== DIRAS family GTPase 2 (DIRAS2) in Macaca mulatta ==

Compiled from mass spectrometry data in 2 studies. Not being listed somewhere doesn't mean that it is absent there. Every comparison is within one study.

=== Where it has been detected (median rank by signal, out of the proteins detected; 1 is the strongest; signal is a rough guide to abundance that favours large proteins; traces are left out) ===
supramarginal gyrus — rank 810 of 6200 (1 study)
superior temporal gyrus — rank 870 of 6000 (1 study)
frontal pole — rank 1300 of 6000 (1 study)
hypothalamus — rank 1600 of 6100 (1 study)
hippocampus — rank 1700 of 5800 (1 study)
entorhinal cortex — rank 860 of 1300 (1 study)